**Macaca mulatta BCAP31 (B-cell receptor-associated protein) [F7ESN9]**

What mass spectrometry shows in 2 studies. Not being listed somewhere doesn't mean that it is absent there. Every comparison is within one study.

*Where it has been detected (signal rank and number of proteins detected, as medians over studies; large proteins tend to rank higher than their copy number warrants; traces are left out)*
liver [no. 480 of 4900 (1 study)]
spleen [no. 640 of 6400 (1 study)]
pituitary gland [no. 760 of 7200 (1 study)]
adrenal gland [no. 760 of 7100 (1 study)]
entorhinal cortex [no. 380 of 1300 (1 study)]
thyroid gland [no. 750 of 5000 (1 study)]
primary visual cortex [no. 400 of 1200 (1 study)]
frontal pole [no. 900 of 6000 (1 study)]
facial skin [no. 690 of 3400 (1 study)]
fallopian tube [no. 980 of 6400 (1 study)]
hypothalamus [no. 970 of 6100 (1 study)]
pancreas [no. 920 of 5300 (1 study)]
supramarginal gyrus [no. 1000 of 6200 (1 study)]
lung [no. 1000 of 6200 (1 study)]
ovary [no. 940 of 4400 (1 study)]
stomach [no. 1200 of 6600 (1 study)]
duodenum [no. 1100 of 5900 (1 study)]
superior temporal gyrus [no. 1200 of 6000 (1 study)]
uterus [no. 1100 of 4800 (1 study)]
cecum [no. 1300 of 6500 (1 study)]
thymus [no. 1400 of 6800 (1 study)]
skeletal muscle [no. 780 of 2000 (1 study)]
femoral vein [no. 1000 of 3300 (1 study)]
heart [no. 1100 of 3300 (1 study)]
femoral artery [no. 1100 of 3500 (1 study)]
carotid artery [no. 1300 of 4500 (1 study)]
dorsolateral prefrontal cortex [no. 650 of 1100 (1 study)]
ileocecum [no. 1800 of 5300 (1 study)]
kidney [no. 2200 of 5900 (1 study)]
aortic arch [no. 2100 of 4800 (1 study)]